## PF3D7_1350200 (Small nuclear ribonucleoprotein E) in Plasmodium falciparum

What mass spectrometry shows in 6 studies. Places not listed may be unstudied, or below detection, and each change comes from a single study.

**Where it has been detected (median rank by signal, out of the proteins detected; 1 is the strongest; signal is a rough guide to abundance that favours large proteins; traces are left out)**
stage V gametocytes; rank 500 of 2300 (1 study)
cultured cells (Plasmodium falciparum with Homo sapiens); rank 540 of 2500 (1 study)
cultured cells; rank 750 of 3800 (2 studies, 580 to 910)
asexual blood stage (Plasmodium falciparum with Homo sapiens); rank 1100 of 5900 (1 study)
gametocytes; rank 1200 of 4300 (1 study)

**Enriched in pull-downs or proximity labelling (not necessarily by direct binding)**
streptavidin pull-downs from schizont-stage Plasmodium falciparum NF54 parasites cultured in human erythrocytes | PfSAMS-GFP-BirA pull-down vs wild-type NF54 control pull-down | quantified only in PfSAMS BioID (n=3)